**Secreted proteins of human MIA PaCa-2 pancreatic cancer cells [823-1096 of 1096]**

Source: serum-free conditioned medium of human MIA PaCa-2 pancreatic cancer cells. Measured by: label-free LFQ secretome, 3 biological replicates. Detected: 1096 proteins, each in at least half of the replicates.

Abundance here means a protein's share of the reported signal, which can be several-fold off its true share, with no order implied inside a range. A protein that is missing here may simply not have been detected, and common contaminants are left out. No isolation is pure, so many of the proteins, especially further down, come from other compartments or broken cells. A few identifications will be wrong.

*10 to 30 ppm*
Acetyl-CoA acetyltransferase, mitochondrial (ACAT1): usual location: mitochondrion; Alcohol dehydrogenase class-3 (ADH5): usual location: cytoplasm; Acireductone dioxygenase (ADI1): usual location: cytoplasm and nucleus; Arf-GAP domain and FG repeat-containing protein 1 (AGFG1): usual location: nucleus and cytoplasmic vesicle; Aldo-keto reductase family 1 member A1 (AKR1A1): usual location: cytoplasm and cytosol; Aldo-keto reductase family 1 member C1 (AKR1C1/AKR1C3/AKR1C4): usual location: cytoplasm and cytosol; CD166 antigen (ALCAM): usual location: cell membrane and cell projection; 4-trimethylaminobutyraldehyde dehydrogenase (ALDH9A1): usual location: cytoplasm and cytosol; AP-2 complex subunit beta (AP2B1): usual location: cell membrane and membrane; Arginase-1 (ARG1): usual location: cytoplasm and cytoplasmic granule; Bifunctional purine biosynthesis protein ATIC (ATIC): usual location: cytoplasm and cytosol; Plasma membrane calcium-transporting ATPase 4 (ATP2B4/ATP2B3/ATP2B1/…): usual location: cell membrane and cell projection; Renin receptor (ATP6AP2); V-type proton ATPase subunit B, brain isoform (ATP6V1B2): usual location: apical cell membrane and melanosome; Beta-1,4-galactosyltransferase 6 (B4GALT6): usual location: Golgi; Beta-1,4-galactosyltransferase 7 (B4GALT7): usual location: Golgi; BRISC and BRCA1-A complex member 1 (BABAM1): usual location: cytoplasm and nucleus; Cholinesterase (BCHE): usual location: secreted; Bcl-2-associated transcription factor 1 (BCLAF1): usual location: cytoplasm and nucleus.
Bleomycin hydrolase (BLMH): usual location: cytoplasm and cytoplasmic granule; Bone morphogenetic protein 7 (BMP7): usual location: secreted; Bone morphogenetic protein 8A (BMP8A/BMP8B): usual location: secreted; ADP-ribosyl cyclase/cyclic ADP-ribose hydrolase 2 (BST1): usual location: cell membrane; Transcription factor BTF3 homolog 4 (BTF3L4); F-actin-capping protein subunit alpha-2 (CAPZA2/CAPZA1); Histone-arginine methyltransferase CARM1 (CARM1): usual location: nucleus and cytoplasm; Carbonyl reductase [NADPH] 1 (CBR1): usual location: cytoplasm; Cell cycle and apoptosis regulator protein 2 (CCAR2): usual location: nucleus and cytoplasm; Coiled-coil domain-containing protein 3 (CCDC3): usual location: secreted; Coiled-coil domain-containing protein 6 (CCDC6): usual location: cytoplasm and cytoskeleton; T-complex protein 1 subunit zeta (CCT6A): usual location: cytoplasm; Monocyte differentiation antigen CD14 (CD14): usual location: cell membrane and secreted; CD276 antigen (CD276): usual location: membrane; CD2-associated protein (CD2AP): usual location: cytoplasm and cytoskeleton; CD70 antigen (CD70): usual location: cell membrane; Cell adhesion molecule-related/down-regulated by oncogenes (CDON): usual location: cell membrane; Cocaine esterase (CES2): usual location: endoplasmic reticulum; Craniofacial development protein 1 (CFDP1): usual location: chromosome and centromere.
Chromatin assembly factor 1 subunit B (CHAF1B): usual location: nucleus and cytoplasm; Chromodomain-helicase-DNA-binding protein 4 (CHD4); Chordin (CHRD): usual location: secreted; Carbohydrate sulfotransferase 11 (CHST11): usual location: Golgi; CAP-Gly domain-containing linker protein 2 (CLIP2): usual location: cytoplasm and cytoskeleton; Coatomer subunit alpha (COPA): usual location: cytoplasm and Golgi; Adapter molecule crk (CRK): usual location: cytoplasm and cell membrane; Crk-like protein (CRKL); Cold shock domain-containing protein E1 (CSDE1): usual location: cytoplasm and stress granule; Cystatin-B (CSTB): usual location: cytoplasm and nucleus; Dolichyl-diphosphooligosaccharide--protein glycosyltransferase 48 kDa subunit (DDOST): usual location: endoplasmic reticulum; Dickkopf-related protein 1 (DKK1): usual location: secreted; DNA (cytosine-5)-methyltransferase 1 (DNMT1): usual location: nucleus; Desmocollin-2 (DSC2): usual location: cell membrane and cell junction; Dystonin (DST): usual location: cytoplasm and cytoskeleton; D-aminoacyl-tRNA deacylase 1 (DTD1): usual location: nucleus and cytoplasm; Deoxyuridine 5'-triphosphate nucleotidohydrolase, mitochondrial (DUT): usual location: nucleus and mitochondrion; Cytoplasmic dynein 1 intermediate chain 2 (DYNC1I2); Cytoplasmic dynein 1 light intermediate chain 2 (DYNC1LI2): usual location: cytoplasm and cytoskeleton.
Dynein light chain 1, cytoplasmic (DYNLL1): usual location: cytoplasm and cytoskeleton; Enoyl-CoA hydratase, mitochondrial (ECHS1): usual location: mitochondrion; EF-hand calcium-binding domain-containing protein 14 (EFCAB14); Ephrin-A3 (EFNA3): usual location: cell membrane; Eukaryotic translation initiation factor 1A, X-chromosomal (EIF1AX/EIF1AY): usual location: cytoplasm; Eukaryotic translation initiation factor 2A (EIF2A); Eukaryotic translation initiation factor 2 subunit 3 (EIF2S3/EIF2S3B): usual location: cytoplasm and cytosol; Eukaryotic translation initiation factor 3 subunit A (EIF3A): usual location: cytoplasm; Elongin-C (ELOC): usual location: nucleus; Gamma-enolase (ENO2): usual location: cytoplasm and cell membrane; Ephrin type-A receptor 7 (EPHA7): usual location: cell membrane; Extended synaptotagmin-1 (ESYT1): usual location: endoplasmic reticulum and cell membrane; FAS-associated factor 1 (FAF1): usual location: nucleus; Oxaloacetate tautomerase FAHD1, mitochondrial (FAHD1): usual location: mitochondrion and cytoplasm; Fibulin-5 (FBLN5): usual location: secreted and extracellular space; Fibrillin-1 (FBN1): usual location: secreted and extracellular space; Fibroblast growth factor receptor 3 (FGFR3): usual location: cell membrane and cytoplasmic vesicle; Furin (FURIN): usual location: Golgi and cell membrane; RNA-binding protein FXR1 (FXR1/FMR1/FXR2): usual location: cytoplasm and cytoplasmic ribonucleoprotein granule.
1,4-alpha-glucan-branching enzyme (GBE1); GMP synthase [glutamine-hydrolyzing] (GMPS): usual location: cytoplasm and cytosol; Integral membrane protein GPR180 (GPR180): usual location: membrane; G protein-regulated inducer of neurite outgrowth 1 (GPRIN1): usual location: cell membrane and cell projection; Growth factor receptor-bound protein 2 (GRB2): usual location: nucleus and cytoplasm; Vigilin (HDLBP): usual location: cytoplasm and nucleus; Protein HEXIM1 (HEXIM1): usual location: nucleus and cytoplasm; Hereditary hemochromatosis protein (HFE): usual location: cell membrane; Heterogeneous nuclear ribonucleoprotein D-like (HNRNPDL): usual location: nucleus and cytoplasm; Heterogeneous nuclear ribonucleoprotein M (HNRNPM): usual location: nucleus and nucleolus; Homer protein homolog 3 (HOMER3): usual location: cytoplasm and postsynaptic density; Neuron-specific calcium-binding protein hippocalcin (HPCA/HPCAL1/NCALD): usual location: cytoplasm and cytosol; Huntingtin-interacting protein K (HYPK): usual location: nucleus and cytoplasm; T-cell immunomodulatory protein (ITFG1): usual location: secreted and membrane; Integrin alpha-5 (ITGA5): usual location: cell membrane and cell junction; Lysine--tRNA ligase (KARS1): usual location: cytoplasm and cytosol; Laminin subunit beta-2 (LAMB2): usual location: secreted and extracellular space; Galectin-8 (LGALS8): usual location: cytoplasmic vesicle and cytoplasm; LIM domain and actin-binding protein 1 (LIMA1): usual location: cytoplasm and cell junction.
Leucine-rich repeats and immunoglobulin-like domains protein 2 (LRIG2): usual location: cell membrane and cytoplasm; Leucine-rich repeat-containing protein 47 (LRRC47); Protein LSM12 (LSM12): usual location: cytoplasm; Leukotriene A-4 hydrolase (LTA4H): usual location: cytoplasm; Core histone macro-H2A.1 (MACROH2A1): usual location: nucleus and chromosome; Mannosyl-oligosaccharide 1,2-alpha-mannosidase IB (MAN1A2): usual location: Golgi; Mitogen-activated protein kinase 1 (MAPK1): usual location: cytoplasm and cytoskeleton; Methionine--tRNA ligase, cytoplasmic (MARS1): usual location: cytoplasm and cytosol; DNA replication licensing factor MCM2 (MCM2): usual location: nucleus and chromosome; Methionine aminopeptidase 2 (METAP2): usual location: cytoplasm; [F-actin]-monooxygenase MICAL2 (MICAL2): usual location: nucleus and cytoplasm; MHC class I polypeptide-related sequence B (MICB): usual location: cell membrane; Proliferation marker protein Ki-67 (MKI67): usual location: chromosome and nucleus; C-1-tetrahydrofolate synthase, cytoplasmic (MTHFD1): usual location: cytoplasm; Myeloid-derived growth factor (MYDGF): usual location: secreted and endoplasmic reticulum; Neuroligin-2 (NLGN2/NLGN4Y/NLGN4X/…): usual location: cell membrane and postsynaptic cell membrane; Noggin (NOG): usual location: secreted; Puromycin-sensitive aminopeptidase (NPEPPS/NPEPPSL1): usual location: cytoplasm and cytosol; NAD(P)H dehydrogenase [quinone] 1 (NQO1): usual location: cytoplasm and cytosol.
Cytosolic purine 5'-nucleotidase (NT5C2): usual location: cytoplasm and cytosol; Cleavage and polyadenylation specificity factor subunit 5 (NUDT21): usual location: nucleus and cytoplasm; Obg-like ATPase 1 (OLA1): usual location: cytoplasm and nucleus; Serine/threonine-protein kinase OSR1 (OXSR1): usual location: cytoplasm; Prolyl 4-hydroxylase subunit alpha-2 (P4HA2): usual location: endoplasmic reticulum; Proliferation-associated protein 2G4 (PA2G4): usual location: cytoplasm and nucleus; Platelet-activating factor acetylhydrolase IB subunit beta (PAFAH1B1): usual location: cytoplasm and cytoskeleton; Parkinson disease protein 7 (PARK7): usual location: cell membrane and cytoplasm; Procollagen C-endopeptidase enhancer 2 (PCOLCE2): usual location: secreted; Phosphoribosylformylglycinamidine synthase (PFAS): usual location: cytoplasm; ATP-dependent 6-phosphofructokinase, muscle type (PFKM/PFKL): usual location: cytoplasm; 6-phosphogluconolactonase (PGLS): usual location: cytoplasm; N-acetylmuramoyl-L-alanine amidase (PGLYRP2): usual location: secreted and membrane; 14 kDa phosphohistidine phosphatase (PHPT1): usual location: cytoplasm; 1-phosphatidylinositol 4,5-bisphosphate phosphodiesterase beta-3 (PLCB3): usual location: cytoplasm and membrane; Plexin domain-containing protein 2 (PLXDC2): usual location: membrane; Plexin-A3 (PLXNA3): usual location: cell membrane; Serine/threonine-protein phosphatase PP1-alpha catalytic subunit (PPP1CA): usual location: cytoplasm and nucleus; Protein phosphatase 1 regulatory subunit 7 (PPP1R7): usual location: nucleus.
Serine/threonine-protein phosphatase 5 (PPP5C): usual location: nucleus and cytoplasm; Pre-mRNA-processing factor 19 (PRPF19): usual location: nucleus and nucleoplasm; Protein PRRC2C (PRRC2C): usual location: cytoplasm and stress granule; Proteasome subunit alpha type-4 (PSMA4): usual location: cytoplasm and nucleus; Proteasome subunit alpha type-5 (PSMA5): usual location: cytoplasm and nucleus; Proteasome subunit beta type-2 (PSMB2): usual location: cytoplasm and nucleus; Proteasome subunit beta type-5 (PSMB5): usual location: cytoplasm and nucleus; 26S proteasome non-ATPase regulatory subunit 1 (PSMD1); Proteasome activator complex subunit 3 (PSME3): usual location: nucleus and cytoplasm; Paraspeckle component 1 (PSPC1): usual location: nucleus and nucleolus; Prostaglandin reductase 1 (PTGR1): usual location: cytoplasm; Receptor-type tyrosine-protein phosphatase gamma (PTPRG): usual location: membrane; Poly(U)-binding-splicing factor PUF60 (PUF60); Transcriptional activator protein Pur-alpha (PURA): usual location: nucleus; Transcriptional regulator protein Pur-beta (PURB): usual location: nucleus; Glycogen phosphorylase, liver form (PYGL): usual location: cytoplasm and cytosol; Ras-related protein Rab-7a (RAB7A): usual location: cytoplasmic vesicle and phagosome membrane; mRNA export factor RAE1 (RAE1): usual location: cytoplasm and nucleus; E3 SUMO-protein ligase RanBP2 (RANBP2): usual location: nucleus and nuclear pore complex.
Histone-binding protein RBBP4 (RBBP4): usual location: nucleus and chromosome; RNA-binding protein 12 (RBM12): usual location: nucleus; RNA-binding protein 15 (RBM15): usual location: nucleus and nucleoplasm; Ribonuclease 4 (RNASE4): usual location: secreted; E3 ubiquitin-protein ligase RNF13 (RNF13): usual location: endoplasmic reticulum and late endosome membrane; Roundabout homolog 1 (ROBO1): usual location: cell membrane and cell projection; Large ribosomal subunit protein uL1 (RPL10A): usual location: cytoplasm; Large ribosomal subunit protein eL22 (RPL22): usual location: cytoplasm; Large ribosomal subunit protein uL29 (RPL35): usual location: cytoplasm; Large ribosomal subunit protein P2 (RPLP2); Small ribosomal subunit protein uS17 (RPS11): usual location: cytoplasm and nucleus; Small ribosomal subunit protein uS8 (RPS15A): usual location: cytoplasm and nucleus; Small ribosomal subunit protein uS9 (RPS16): usual location: cytoplasm and nucleus; Small ribosomal subunit protein eS28 (RPS28): usual location: cytoplasm and cytosol; Small ribosomal subunit protein uS3 (RPS3): usual location: cytoplasm and nucleus; Small ribosomal subunit protein eS4, X isoform (RPS4X/RPS4Y2/RPS4Y1): usual location: cytoplasm and nucleus; Small ribosomal subunit protein uS7 (RPS5): usual location: cytoplasm and nucleus; Ribonucleoside-diphosphate reductase subunit M2 (RRM2): usual location: cytoplasm and nucleus; U3 small nucleolar RNA-interacting protein 2 (RRP9): usual location: nucleus and nucleolus.
Reticulon-4 (RTN4): usual location: endoplasmic reticulum and cell membrane; RNA transcription, translation and transport factor protein (RTRAF): usual location: nucleus and cytoplasm; Scaffold attachment factor B1 (SAFB): usual location: nucleus; Ribosome maturation protein SBDS (SBDS): usual location: cytoplasm and nucleus; Secretogranin-2 (SCG2): usual location: secreted; Serpin B6 (SERPINB6): usual location: cytoplasm; Splicing factor 3B subunit 2 (SF3B2): usual location: nucleus; Small glutamine-rich tetratricopeptide repeat-containing protein alpha (SGTA): usual location: cytoplasm and nucleus; Sonic hedgehog protein (SHH): usual location: endoplasmic reticulum and Golgi; STE20-like serine/threonine-protein kinase (SLK): usual location: cytoplasm; U5 small nuclear ribonucleoprotein 200 kDa helicase (SNRNP200): usual location: nucleus; Small nuclear ribonucleoprotein E (SNRPE): usual location: cytoplasm and cytosol; Small nuclear ribonucleoprotein G (SNRPG/SNRPGP15): usual location: cytoplasm and cytosol; Sorting nexin-2 (SNX2): usual location: early endosome membrane and cell projection; Vinexin (SORBS3): usual location: cell junction and cytoplasm; C-Jun-amino-terminal kinase-interacting protein 4 (SPAG9): usual location: cytoplasm and perinuclear region; Sorcin (SRI): usual location: cytoplasm and sarcoplasmic reticulum membrane; Spermidine synthase (SRM); SUN domain-containing ossification factor (SUCO): usual location: rough endoplasmic reticulum membrane.
TGF-beta-activated kinase 1 and MAP3K7-binding protein 1 (TAB1): usual location: cytoplasm and cytosol; Treacle protein (TCOF1): usual location: nucleus and nucleolus; Thrombospondin-3 (THBS3); Triokinase/FMN cyclase (TKFC); E3 ubiquitin-protein ligase TRIP12 (TRIP12): usual location: nucleus and nucleoplasm; Protein tweety homolog 3 (TTYH3): usual location: cell membrane; Tubulin beta-3 chain (TUBB3): usual location: cytoplasm and cytoskeleton; Alpha-taxilin (TXLNA); Thioredoxin domain-containing protein 15 (TXNDC15): usual location: cell projection and cilium membrane; SUMO-activating enzyme subunit 2 (UBA2): usual location: cytoplasm and nucleus; Upstream-binding protein 1 (UBP1/TFCP2): usual location: nucleus; Ubiquilin-2 (UBQLN2): usual location: cytoplasm and nucleus; Regulator of nonsense transcripts 1 (UPF1): usual location: cytoplasm and p-body; Versican core protein (VCAN): usual location: secreted and extracellular space; 5'-3' exoribonuclease 2 (XRN2): usual location: nucleus and nucleolus; 14-3-3 protein eta (YWHAH).

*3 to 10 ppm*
Alpha-actinin-3 (ACTN3); Protein AHNAK2 (AHNAK2): usual location: nucleus; Probable bifunctional dTTP/UTP pyrophosphatase/methyltransferase protein (ASMTL); V-type proton ATPase catalytic subunit A (ATP6V1A): usual location: cytoplasm and cytosol; UDP-GalNAc:beta-1,3-N-acetylgalactosaminyltransferase 2 (B3GALNT2): usual location: Golgi and endoplasmic reticulum; Beta-1,3-glucosyltransferase (B3GLCT): usual location: endoplasmic reticulum; Beta-1,4-galactosyltransferase 2 (B4GALT2): usual location: Golgi; BAG family molecular chaperone regulator 2 (BAG2); UPF0669 protein C6orf120 (C6orf120): usual location: secreted; Calnexin (CANX): usual location: endoplasmic reticulum and mitochondrion; Cystathionine beta-synthase (CBS): usual location: cytoplasm and nucleus; Cell division cycle 5-like protein (CDC5L): usual location: nucleus and cytoplasm; Calponin-2 (CNN2); Collagen alpha-1(V) chain (COL5A1): usual location: secreted and extracellular space; Coatomer subunit gamma-1 (COPG1/COPG2): usual location: cytoplasm and Golgi; Coactosin-like protein (COTL1): usual location: cytoplasm and cytoskeleton; Protein enabled homolog (ENAH): usual location: cytoplasm and cytoskeleton; Endoplasmic reticulum aminopeptidase 1 (ERAP1): usual location: endoplasmic reticulum; Exostosin-like 3 (EXTL3): usual location: endoplasmic reticulum and Golgi; Flap endonuclease 1 (FEN1): usual location: nucleus and nucleolus.
Follistatin-related protein 5 (FSTL5): usual location: secreted; Golgin subfamily B member 1 (GOLGB1): usual location: Golgi; E3 ubiquitin-protein ligase Itchy homolog (ITCH): usual location: cell membrane and cytoplasm; Integrin beta-5 (ITGB5): usual location: cell membrane; Jupiter microtubule associated homolog 2 (JPT2): usual location: cytoplasm and nucleus; Cytosol aminopeptidase (LAP3): usual location: cytoplasm; Leucine-rich repeat and fibronectin type III domain-containing protein 1 (LRFN1): usual location: membrane and synapse; Leucine-rich repeat-containing protein 4B (LRRC4B): usual location: membrane and presynaptic cell membrane; Leucine-rich repeat-containing protein 59 (LRRC59): usual location: microsome membrane and endoplasmic reticulum; Cell growth-regulating nucleolar protein (LYAR): usual location: nucleus and nucleolus; Protein mago nashi homolog (MAGOH/MAGOHB): usual location: nucleus and cytoplasm; Cell surface glycoprotein MUC18 (MCAM): usual location: membrane; DNA replication licensing factor MCM5 (MCM5): usual location: nucleus and chromosome; LRP chaperone MESD (MESD): usual location: endoplasmic reticulum; Transport and Golgi organization protein 1 homolog (MIA3): usual location: endoplasmic reticulum; Myosin-10 (MYH10): usual location: cell projection and lamellipodium; NHL repeat-containing protein 3 (NHLRC3): usual location: secreted; Nardilysin (NRDC): usual location: mitochondrion and cell projection; ADP-ribose pyrophosphatase, mitochondrial (NUDT9): usual location: mitochondrion; Prolyl 4-hydroxylase subunit alpha-1 (P4HA1): usual location: endoplasmic reticulum.
Xaa-Pro dipeptidase (PEPD); Prefoldin subunit 6 (PFDN6); ATP-dependent 6-phosphofructokinase, platelet type (PFKP): usual location: cytoplasm; D-3-phosphoglycerate dehydrogenase (PHGDH); Peptidyl-prolyl cis-trans isomerase G (PPIG): usual location: nucleus; Pseudouridylate synthase 7 homolog (PUS7): usual location: nucleus; Replication protein A 70 kDa DNA-binding subunit (RPA1): usual location: nucleus and pml body; Small ribosomal subunit protein uS11 (RPS14): usual location: cytoplasm and nucleus; Ribosomal RNA-processing protein 8 (RRP8): usual location: nucleus and nucleolus; RNA polymerase-associated protein RTF1 homolog (RTF1): usual location: nucleus and nucleoplasm; Replication termination factor 2 (RTF2): usual location: chromosome; Retinoid-inducible serine carboxypeptidase (SCPEP1): usual location: secreted; Succinate dehydrogenase [ubiquinone] flavoprotein subunit, mitochondrial (SDHA): usual location: mitochondrion; Serpin B8 (SERPINB8): usual location: cytoplasm; Neutral amino acid transporter B(0) (SLC1A5): usual location: cell membrane and melanosome; Serine/arginine-rich splicing factor 6 (SRSF6/SRSF4/SRSF5): usual location: nucleus; STAM-binding protein (STAMBP): usual location: nucleus and membrane; Syntaxin-4 (STX4): usual location: cell membrane and cell projection; Telomeric repeat-binding factor 2-interacting protein 1 (TERF2IP): usual location: nucleus and cytoplasm; TIP41-like protein (TIPRL): usual location: cytoplasm.
Protein-tyrosine sulfotransferase 1 (TPST1): usual location: Golgi; Translin (TSN): usual location: cytoplasm and nucleus; von Willebrand factor A domain-containing protein 1 (VWA1): usual location: secreted and extracellular space; YLP motif-containing protein 1 (YLPM1): usual location: nucleus; Zinc finger protein ZPR1 (ZPR1): usual location: nucleus and nucleolus.

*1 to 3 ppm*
Glycoprotein integral membrane protein 1 (GINM1): usual location: membrane; Gamma-taxilin (TXLNG): usual location: nucleus and cytoplasm; Serine/threonine-protein kinase WNK1 (WNK1): usual location: cytoplasm and nucleus.